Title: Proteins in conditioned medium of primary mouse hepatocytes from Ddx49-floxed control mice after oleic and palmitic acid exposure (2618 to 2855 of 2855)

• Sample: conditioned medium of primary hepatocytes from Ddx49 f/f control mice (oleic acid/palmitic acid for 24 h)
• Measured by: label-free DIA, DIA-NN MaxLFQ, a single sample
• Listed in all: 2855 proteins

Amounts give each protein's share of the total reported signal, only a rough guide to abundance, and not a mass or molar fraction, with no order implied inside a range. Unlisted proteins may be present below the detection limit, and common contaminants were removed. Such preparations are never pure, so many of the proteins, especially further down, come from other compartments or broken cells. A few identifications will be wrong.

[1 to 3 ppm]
• Acadsb [Q9DBL1] | usual location: mitochondrion
• Adrm1 [Q9JKV1] | usual location: cytoplasm and nucleus
• Aff2 [O55112] | usual location: nucleus
• Anxa1 [P10107] | usual location: nucleus and cytoplasm
• Aspscr1 [Q8VBT9] | usual location: endomembrane system and endoplasmic reticulum
• Asxl2 [Q8BZ32] | usual location: nucleus
• Bahcc1 [Q3UHR0]
• Bid [P70444] | usual location: cytoplasm and mitochondrion
• Brcc3 [P46737] | usual location: nucleus and cytoplasm
• Bsn [O88737] | usual location: cytoplasm and presynaptic active zone
• Bzw2 [Q2L4X1] | usual location: cytoplasm
• Cacna1c [Q01815] | usual location: cell membrane and sarcolemma
• Casp6 [O08738] | usual location: cytoplasm and nucleus
• Casp8 [O89110] | usual location: cytoplasm and nucleus
• Cbx5 [Q61686] | usual location: nucleus and chromosome
• Cdo1 [P60334]
• Chac2 [Q9CQG1] | usual location: cytoplasm and cytosol
• Clip1 [Q922J3] | usual location: cytoplasm and cytoskeleton
• Cnot2 [Q8C5L3] | usual location: cytoplasm and nucleus
• Cpsf7 [Q8BTV2] | usual location: nucleus and cytoplasm
• Crat [P47934] | usual location: endoplasmic reticulum and peroxisome
• Crocc [Q8CJ40] | usual location: cytoplasm and cytoskeleton
• Cryzl1 [Q921W4] | usual location: early endosome
• Cspg4 [Q8VHY0] | usual location: cell membrane and apical cell membrane
• Csrp2 [P97314] | usual location: nucleus
• Ctcf [Q61164] | usual location: nucleus and nucleoplasm
• Cul5 [Q9D5V5] | usual location: nucleus
• Cyfip1 [Q7TMB8] | usual location: cytoplasm and perinuclear region
• Cyp1a2 [P00186] | usual location: endoplasmic reticulum and microsome membrane
• Cyp2b10 [P12791] | usual location: endoplasmic reticulum and microsome membrane
• Ddr1 [Q03146] | usual location: cell membrane
• Dnah1 [E9Q8T7] | usual location: cytoplasm and cytoskeleton
• Dnajc21 [E9Q8D0] | usual location: cytoplasm and nucleus
• Dnmt1 [P13864] | usual location: nucleus and cytoplasm
• Dock1 [Q8BUR4] | usual location: cytoplasm and membrane
• Eci2 [Q9WUR2] | usual location: mitochondrion and peroxisome
• Ercc2 [O08811] | usual location: nucleus and cytoplasm
• Exosc1 [Q9DAA6] | usual location: nucleus and nucleolus
• Exosc7 [Q9D0M0] | usual location: nucleus and nucleolus
• Fam98a [Q3TJZ6]
• Fanci [Q8K368] | usual location: nucleus and cytoplasm
• Fbxo5 [Q7TSG3] | usual location: nucleus and cytoplasm
• Fech [P22315] | usual location: mitochondrion
• Fto [Q8BGW1] | usual location: nucleus and cytoplasm
• Furin [P23188] | usual location: Golgi and cell membrane
• Gan [Q8CA72] | usual location: cytoplasm and cytoskeleton
• Gcc1 [Q9D4H2] | usual location: cytoplasm and Golgi
• Get4 [Q9D1H7] | usual location: cytoplasm and cytosol
• Ggt6 [Q6PDE7] | usual location: membrane
• Gmds [Q8K0C9]
• Gnai2 [P08752] | usual location: cytoplasm and cytoskeleton
• Gnb1 [P62874]
• Gnl1 [P36916]
• Hat1 [Q8BY71] | usual location: nucleus and mitochondrion
• Ido2 [Q8R0V5]
• Il17f [Q7TNI7] | usual location: secreted
• Itsn2 [Q9Z0R6] | usual location: cytoplasm
• Jag1 [Q9QXX0] | usual location: membrane and cell membrane
• Jpt1 [P97825] | usual location: nucleus and cytoplasm
• Kif21a [Q9QXL2] | usual location: cytoplasm and cytoskeleton
• Klc4 [Q9DBS5] | usual location: cytoplasm and cytoskeleton
• Kpna2 [P52293] | usual location: cytoplasm and nucleus
• Larp7 [Q05CL8] | usual location: nucleus and nucleoplasm
• Lims1 [Q99JW4] | usual location: cell junction and focal adhesion
• Luc7l3 [Q5SUF2] | usual location: nucleus
• Macf1 [Q9QXZ0] | usual location: cytoplasm and cytoskeleton
• Mapk3 [Q63844] | usual location: cytoplasm and nucleus
• Mcm4 [P49717] | usual location: nucleus and chromosome
• Mcm5 [P49718] | usual location: nucleus and chromosome
• Mcm7 [Q61881] | usual location: nucleus and chromosome
• Mospd2 [Q9CWP6] | usual location: endoplasmic reticulum
• Mtnap1 [Q6PIX9] | usual location: mitochondrion
• Naa80 [Q9R123] | usual location: cytoplasm and cytosol
• Nasp [Q99MD9] | usual location: cytoplasm and nucleus
• Ncbp1 [Q3UYV9] | usual location: nucleus and cytoplasm
• Ndufa10 [Q99LC3] | usual location: mitochondrion
• Ndufa9 [Q9DC69] | usual location: mitochondrion
• Ndufs7 [Q9DC70] | usual location: mitochondrion
• Nelfe [P19426] | usual location: nucleus and chromosome
• Nhlrc2 [Q8BZW8] | usual location: cytoplasm and cytosol
• Nhsl3 [A2A7S8]
• Notch2 [O35516] | usual location: cell membrane and nucleus
• Nras [P08556] | usual location: cell membrane and Golgi
• Nt5dc3 [Q3UHB1]
• Nudt16 [Q6P3D0] | usual location: nucleus and nucleolus
• Osbpl11 [Q8CI95] | usual location: late endosome membrane and Golgi
• Pde1a [Q61481] | usual location: cell projection and cilium
• Pds5b [Q4VA53] | usual location: nucleus
• Phax [Q9JJT9] | usual location: nucleus and nucleoplasm
• Phlpp1 [Q8CHE4] | usual location: cytoplasm and membrane
• Phpt1 [Q9DAK9] | usual location: cytoplasm
• Pin1 [Q9QUR7] | usual location: nucleus and cytoplasm
• Plcb3 [P51432] | usual location: cytoplasm and membrane
• Pld3 [O35405] | usual location: endoplasmic reticulum and lysosome
• Plekha6 [Q7TQG1]
• Poldip3 [Q8BG81] | usual location: nucleus and cytoplasm
• Polr2h [Q923G2] | usual location: nucleus and nucleolus
• Polr3b [P59470] | usual location: nucleus and cytoplasm
• Ppm1g [Q61074] | usual location: nucleus and membrane
• Ppp1cc [P63087] | usual location: cytoplasm and nucleus
• Ppp1r10 [Q80W00] | usual location: nucleus and chromosome
• Ppp2r5a [Q6PD03] | usual location: cytoplasm and nucleus
• Prkaca [P05132] | usual location: cytoplasm and cell membrane
• Prkar2a [P12367] | usual location: cytoplasm and cell membrane
• Prmt5 [Q8CIG8] | usual location: cytoplasm and nucleus
• Prpf40a [Q9R1C7] | usual location: nucleus
• Prpsap2 [Q8R574]
• Psmb10 [O35955] | usual location: cytoplasm and nucleus
• Ptges2 [Q8BWM0] | usual location: Golgi and nucleus
• Ptgr1 [Q91YR9] | usual location: cytoplasm
• Pus7 [Q91VU7] | usual location: nucleus
• Pwp1 [Q99LL5] | usual location: nucleus and nucleolus
• Rangap1 [P46061] | usual location: cytoplasm and nucleus
• Recql [Q9Z129] | usual location: nucleus
• Rgl1 [Q60695]
• Rnf20 [Q5DTM8] | usual location: nucleus
• Ryr2 [E9Q401] | usual location: sarcoplasmic reticulum membrane
• Sart1 [Q9Z315] | usual location: nucleus
• Scamp3 [O35609] | usual location: membrane
• Sema3c [Q62181] | usual location: secreted
• Serpinb5 [P70124] | usual location: secreted and extracellular space
• Sh3kbp1 [Q8R550] | usual location: cytoplasm and cytoskeleton
• Slc25a10 [Q9QZD8] | usual location: mitochondrion
• Stag1 [Q9D3E6] | usual location: nucleus and chromosome
• Stam [P70297] | usual location: cytoplasm and early endosome membrane
• Stat3 [P42227] | usual location: cytoplasm and nucleus
• Strn [O55106] | usual location: cytoplasm and membrane
• Suv39h2 [Q9EQQ0] | usual location: nucleus and chromosome
• Syap1 [Q9D5V6] | usual location: cytoplasm and perinuclear region
• Tardbp [Q921F2] | usual location: nucleus and cytoplasm
• Tasor [Q69ZR9] | usual location: nucleus and chromosome
• Tax1bp3 [Q9DBG9] | usual location: cytoplasm and nucleus
• Thoc7 [Q7TMY4] | usual location: cytoplasm and nucleus
• Thtpa [Q8JZL3] | usual location: cytoplasm
• Tmf1 [B9EKI3] | usual location: cytoplasm and nucleus
• Tor1a [Q9ER39] | usual location: endoplasmic reticulum and nucleus
• Tor1b [Q9ER41] | usual location: endoplasmic reticulum and nucleus
• Trim29 [Q8R2Q0] | usual location: cytoplasm and lysosome
• Trmt6 [Q8CE96] | usual location: nucleus
• Tsen34 [Q8BMZ5] | usual location: nucleus and nucleolus
• Txnrd3 [Q99MD6] | usual location: cytoplasm and nucleus
• Uap1 [Q91YN5] | usual location: cytoplasm and cytosol
• Uba2 [Q9Z1F9] | usual location: cytoplasm and nucleus
• Ublcp1 [Q8BGR9] | usual location: nucleus
• Ubqln4 [Q99NB8] | usual location: nucleus and cytoplasm
• Ubr5 [Q80TP3] | usual location: nucleus and cytoplasm
• Ufl1 [Q8CCJ3] | usual location: endoplasmic reticulum and cytoplasm
• Ugt3a2 [Q8JZZ0] | usual location: membrane
• Unc45b [Q8CGY6] | usual location: cytoplasm and myofibril
• Utp14a [Q640M1] | usual location: nucleus and nucleolus
• Utp18 [Q5SSI6] | usual location: nucleus and nucleolus
• Utp25 [Q8BTT6] | usual location: nucleus and nucleolus
• Vps37b [Q8R0J7] | usual location: late endosome membrane
• Wscd1 [Q80XH4] | usual location: Golgi
• Zan [O88799] | usual location: cell membrane
• Zc3hav1 [Q3UPF5] | usual location: cytoplasm and nucleus
• Zfp69 [A2A761] | usual location: nucleus
• Zfr [O88532] | usual location: nucleus and cytoplasm
• Znf622 [Q91VY9] | usual location: cytoplasm and nucleus

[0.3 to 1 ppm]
• Adam15 [O88839] | usual location: endomembrane system and cell junction
• Akap8l [Q9R0L7] | usual location: nucleus and pml body
• Ankfy1 [Q810B6] | usual location: cytoplasm and endosome membrane
• Anxa11 [P97384] | usual location: cytoplasm and melanosome
• Bud31 [Q6PGH1] | usual location: nucleus
• Ccdc141 [E9Q8Q6] | usual location: cytoplasm and cytoskeleton
• Cdkn2aip [Q8BI72] | usual location: nucleus and nucleoplasm
• Cmc4 [Q61908] | usual location: mitochondrion
• Coil [Q5SU73] | usual location: nucleus and cajal body
• Col20a1 [Q923P0] | usual location: secreted and extracellular space
• Cstf1 [Q99LC2] | usual location: nucleus
• Ctnnbl1 [Q9CWL8] | usual location: nucleus
• Dbr1 [Q923B1] | usual location: nucleus
• Exoc4 [O35382] | usual location: midbody and midbody ring
• Ezhip [B1B0V2] | usual location: nucleus and cytoplasm
• Fbn2 [Q61555] | usual location: secreted and extracellular space
• Fntb [Q8K2I1]
• Gla [P51569] | usual location: lysosome
• Golph3 [Q9CRA5] | usual location: Golgi and mitochondrion
• Gpam [Q61586] | usual location: mitochondrion
• Gtf2f1 [Q3THK3] | usual location: nucleus
• Hamp [Q9EQ21] | usual location: secreted
• Htra1 [Q9R118] | usual location: cell membrane and secreted
• Ipo4 [Q8VI75] | usual location: cytoplasm and nucleus
• Klc1 [O88447] | usual location: cell projection and growth cone
• Lsm14a [Q8K2F8] | usual location: cytoplasm and p-body
• Ltbp2 [O08999] | usual location: secreted and extracellular space
• Map1b [P14873] | usual location: cytoplasm and cytoskeleton
• Mgat1 [P27808] | usual location: Golgi and cytoplasm
• Mid1 [O70583] | usual location: cytoplasm and cytoskeleton
• Mrps35 [Q8BJZ4] | usual location: mitochondrion
• Myo16 [Q5DU14] | usual location: cytoplasm
• Naa25 [Q8BWZ3] | usual location: cytoplasm
• Ncs1 [Q8BNY6] | usual location: Golgi and postsynaptic density
• Nek9 [Q8K1R7] | usual location: cytoplasm and nucleus
• Npnt [Q91V88] | usual location: secreted and extracellular space
• Nudcd2 [Q9CQ48] | usual location: chromosome and centromere
• Obscn [A2AAJ9] | usual location: cytoplasm and myofibril
• Orc5 [Q9WUV0] | usual location: nucleus and chromosome
• Orm3 [Q63805] | usual location: secreted
• Osbp2 [Q5QNQ6] | usual location: membrane and cytoplasmic vesicle
• Pdhb [Q9D051] | usual location: mitochondrion
• Pdlim7 [Q3TJD7] | usual location: cytoplasm and cytoskeleton
• Ppp1r21 [Q3TDD9] | usual location: early endosome
• Prpsap1 [Q9D0M1]
• Ptpn23 [Q6PB44] | usual location: nucleus and cytoplasm
• Ptprs [B0V2N1] | usual location: cell membrane and cell projection
• Rac3/Rac1 [P60764] | usual location: cytoplasm and endomembrane system
• S100a4 [P07091] | usual location: secreted and nucleus
• Shc1 [P98083] | usual location: cytoplasm and cell junction
• Snapc4 [Q8BP86] | usual location: nucleus
• Snx6 [Q6P8X1] | usual location: early endosome membrane and cytoplasmic vesicle
• Tprkb [Q8QZZ7] | usual location: cytoplasm and cytosol
• Trip12 [G5E870] | usual location: nucleus and nucleoplasm
• Ttc23l [A6H6E9] | usual location: cytoplasm and cytoskeleton
• Tubb3 [Q9ERD7] | usual location: cytoplasm and cytoskeleton
• Tubg1 [P83887] | usual location: cytoplasm and cytoskeleton
• Uba3 [Q8C878]
• Ubtf [P25976] | usual location: nucleus and nucleolus
• Urod [P70697] | usual location: cytoplasm and cytosol
• Usp15 [Q8R5H1] | usual location: cytoplasm and nucleus
• Wdr20 [Q9D5R2] | usual location: cytoplasm and nucleus
• Wnk1 [P83741] | usual location: cytoplasm and nucleus
• Znf330 [Q922H9] | usual location: nucleus and nucleolus
• Znfx1 [Q8R151] | usual location: mitochondrion and cytoplasm

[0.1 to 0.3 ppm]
• Agfg1 [Q8K2K6] | usual location: nucleus and cytoplasmic vesicle
• Col7a1 [Q63870] | usual location: secreted and extracellular space
• Dst [Q91ZU6] | usual location: cytoplasm and cytoskeleton
• Efl1 [Q8C0D5]
• Hk2 [O08528] | usual location: mitochondrion and cytoplasm
• Map1s [Q8C052] | usual location: nucleus and cytoplasm
• Pkn2 [Q8BWW9] | usual location: cytoplasm and nucleus
• Scin [Q60604] | usual location: cytoplasm and cytoskeleton
• Sec16a [E9QAT4] | usual location: endoplasmic reticulum and Golgi
• Smg8 [Q8VE18]
• Snx4 [Q91YJ2] | usual location: early endosome and early endosome membrane
• Znf830 [Q8R1N0] | usual location: nucleus and chromosome

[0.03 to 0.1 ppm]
• Anapc7 [Q9WVM3] | usual location: cytoplasm and cytoskeleton
• Rpa1 [Q8VEE4] | usual location: nucleus and pml body